Drosophila melanogaster arg – Arginase

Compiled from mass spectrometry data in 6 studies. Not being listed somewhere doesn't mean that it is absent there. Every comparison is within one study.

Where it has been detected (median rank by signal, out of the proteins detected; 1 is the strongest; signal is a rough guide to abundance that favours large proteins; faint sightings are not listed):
prepupa  no. 1200 of 6900 (1 study)
larva  no. 1600 of 5100 (2 studies, 1500 to 1800)
flight muscle  no. 1400 of 2200 (1 study)
whole body  no. 2700 of 4900 (2 studies, 1500 to 3900)

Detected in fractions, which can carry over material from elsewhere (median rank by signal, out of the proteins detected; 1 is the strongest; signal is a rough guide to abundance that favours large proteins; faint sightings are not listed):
L2-4 cells, membranes  no. 1100 of 3900 (1 study)

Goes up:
Drosophila melanogaster prepupae; Lsp2 knockdown vs control: 1.8-fold (n=6)

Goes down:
adult female Drosophila melanogaster at day 4; Lsp2 RNAi vs lacZ RNAi control: 1.5-fold (n=6)